Phosphorylation changes in mouse embryonic fibroblasts treated with SP600125 versus vehicle

Immortalised PER2::LUC mouse embryonic fibroblasts were treated with 9 µM SP600125 or vehicle, and phosphopeptides were enriched on Ti-IMAC beads and quantified without labels. SP600125 is an ATP-competitive inhibitor originally described as specific for the c-Jun N-terminal kinases. It also potently inhibits other kinases, notably casein kinase 1 delta.

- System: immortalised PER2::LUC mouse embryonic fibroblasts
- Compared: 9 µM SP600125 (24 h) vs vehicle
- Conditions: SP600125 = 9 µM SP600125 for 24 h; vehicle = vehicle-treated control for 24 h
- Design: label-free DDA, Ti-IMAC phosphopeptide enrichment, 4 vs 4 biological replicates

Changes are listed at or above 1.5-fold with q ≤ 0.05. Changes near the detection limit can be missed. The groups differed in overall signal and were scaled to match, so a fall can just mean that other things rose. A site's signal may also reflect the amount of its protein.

Of 1547 phosphorylation sites tested, 11 were higher and 25 lower in “SP600125” than in “vehicle”.

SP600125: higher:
Thyroid hormone receptor-associated protein 3 (Thrap3 S681) [Q569Z6]: 16×, 2/2 agree; ARF GTPase-activating protein GIT2 (Git2 S396) [Q9JLQ2]: 2.9×, 4/4 agree; Tight junction protein 1 (Tjp1 S125) [P39447]: 2.7×, 4/4 agree; Cation-independent mannose-6-phosphate receptor (Igf2r S2401) [Q07113]: 1.9×, 4/4 agree; Filamin-B (Flnb S1505) [Q80X90]: 1.6×, 4/4 agree.

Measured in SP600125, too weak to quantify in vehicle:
Interferon regulatory factor 2-binding protein 1 (Irf2bp1 S436) [Q8R3Y8]: 4/4 replicates; RNA-binding protein 10 (Rbm10 S89) [Q99KG3]: 4/4 replicates; Chromobox protein homolog 3 (Cbx3 S95) [P23198]: 4/4 replicates; RNA-binding protein 12 (Rbm12 S424) [Q8R4X3]: 4/4 replicates; Pre-mRNA 3'-end-processing factor FIP1 (Fip1l1 S541) [Q9D824]: 4/4 replicates; Protein Smaug homolog 1 (Samd4a S420) [Q8CBY1]: 4/4 replicates.

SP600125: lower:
Formin-binding protein 1-like (Fnbp1l S488) [Q8K012]: 7.4×, 2/2 agree; Histone H1.0 (H1-0 S92) [P10922]: 5.1×, 3/3 agree; Protein PRRC2A (Prrc2a T1085) [Q7TSC1]: 4×, 2/2 agree; Eukaryotic translation initiation factor 4 gamma 1 (Eif4g1 S1187) [Q6NZJ6]: 3.4×, 3/3 agree; mRNA cap guanine-N(7) methyltransferase (Rnmt S100) [Q9D0L8]: 3.3×, 2/2 agree; Protein NDRG1 (Ndrg1 S330) [Q62433]: 3.1×, 3/3 agree; Thyroid hormone receptor-associated protein 3 (Thrap3 S860) [Q569Z6]: 3.1×, 3/3 agree; Band 4.1-like protein 2 (Epb41l2 S86) [O70318]: 3.1×, 4/4 agree; Uncharacterized protein C1orf198 homolog (Q8C3W1 S176): 2.7×, 3/3 agree; Fibronectin (Fn1 S285) [P11276]: 2.5×, 4/4 agree; Histone H1.2 (H1-2/H1-4/H1-5/… S104) [P15864]: 2.5×, 4/4 agree; Sorting nexin-17 (Snx17 S437) [Q8BVL3]: 2.4×, 4/4 agree; Vimentin (Vim S39) [P20152]: 2.3×, 4/4 agree.
Cyclin-dependent kinase 17 (Cdk17 S180) [Q8K0D0]: 2.3×, 3/3 agree; Protein PRRC2A (Prrc2a S1090) [Q7TSC1]: 2.2×, 2/2 agree; Unconventional myosin-IXb (Myo9b T1317) [Q9QY06]: 2.2×, 3/3 agree; Cdc42 effector protein 1 (Cdc42ep1 S332) [Q91W92]: 2.2×, 4/4 agree; Plectin (Plec T4037) [Q9QXS1]: 2.1×, 4/4 agree; Protein phosphatase 1 regulatory subunit 12A (Ppp1r12a S909) [Q9DBR7]: 2×, 4/4 agree; Syntaxin-binding protein 5 (Stxbp5 S783) [Q8K400]: 1.9×, 4/4 agree; Myb-binding protein 1A (Mybbp1a S1318) [Q7TPV4]: 1.9×, 4/4 agree; Syntaxin-binding protein 5 (Stxbp5 S786) [Q8K400]: 1.9×, 4/4 agree; Dedicator of cytokinesis protein 7 (Dock7 S1422) [Q8R1A4]: 1.7×, 4/4 agree; Filamin-C (Flnc S2234) [Q8VHX6]: 1.7×, 4/4 agree; Cdc42 effector protein 1 (Cdc42ep1 S207) [Q91W92]: 1.7×, 4/4 agree.

Decreased sites include linker histone H1 residues, vimentin S39 and eIF4G1 S1187. Because SP600125 acts on many kinases besides JNK, these changes cannot be attributed to JNK inhibition alone. Fewer phosphosites were detected overall in the treated samples.